Danio rerio Myelin-associated glycoprotein (mag)

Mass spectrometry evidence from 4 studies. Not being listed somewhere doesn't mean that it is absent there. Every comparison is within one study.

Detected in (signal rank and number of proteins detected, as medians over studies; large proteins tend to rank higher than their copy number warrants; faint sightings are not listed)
  medulla oblongata [#100 of 580 (1 study)]
  tectum and habenula [#320 of 720 (1 study)]
  telencephalon [#420 of 700 (1 study)]
  eye [#1200 of 2700 (1 study)]
  larval trunk [#3100 of 5700 (1 study)]

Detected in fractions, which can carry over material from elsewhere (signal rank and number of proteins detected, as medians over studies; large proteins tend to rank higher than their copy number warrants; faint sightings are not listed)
  brain, myelin [#35 of 480 (1 study)]